## Xenopus laevis ATP-dependent RNA helicase ddx6 (ddx6) [P54824]

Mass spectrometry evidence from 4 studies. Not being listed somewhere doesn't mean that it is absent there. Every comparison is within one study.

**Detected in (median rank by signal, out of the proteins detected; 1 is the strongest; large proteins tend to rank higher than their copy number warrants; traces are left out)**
oocytes; rank 130 of 5100 (1 study)

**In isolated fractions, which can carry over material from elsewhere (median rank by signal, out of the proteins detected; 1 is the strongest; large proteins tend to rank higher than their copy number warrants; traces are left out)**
egg extract, sucrose gradient fraction; rank 49 of 2000 (1 study)

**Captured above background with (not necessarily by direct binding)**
Staufen antibody IP vs control IgG IP — immunoprecipitates from size-exclusion void fractions of formaldehyde-crosslinked stage II Xenopus laevis oocyte lysate — 2-fold (n=4)
CPEB1(6A)-BirA vs BirA alone, both progesterone-treated — BioID streptavidin pull-downs from Xenopus laevis stage VI oocytes — 7.9-fold (n=2)

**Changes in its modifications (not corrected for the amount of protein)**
S16 phosphorylation (P54824): Gwl depletion vs control antibody, 4 h after germinal vesicle breakdown — progesterone-matured Xenopus laevis oocytes injected with HA-TRIM21 mRNA — 2.2-fold lower (n=5)